== Protein LZIC (lzic) in Danio rerio ==

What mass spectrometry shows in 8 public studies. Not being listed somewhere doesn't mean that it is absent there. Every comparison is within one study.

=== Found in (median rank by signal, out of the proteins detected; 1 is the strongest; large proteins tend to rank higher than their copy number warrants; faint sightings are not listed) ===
  retina  no. 330 of 1300 (1 study)
  brain  no. 260 of 800 (1 study)
  endothelial cells  no. 1200 of 2000 (1 study)
  atrium  no. 2300 of 5300 (1 study)
  ventricle  no. 2400 of 5000 (1 study)
  sperm  no. 2500 of 4700 (1 study)
  liver  no. 2800 of 5200 (1 study)
  larva  no. 3300 of 6000 (1 study)
  larval trunk  no. 3700 of 5700 (1 study)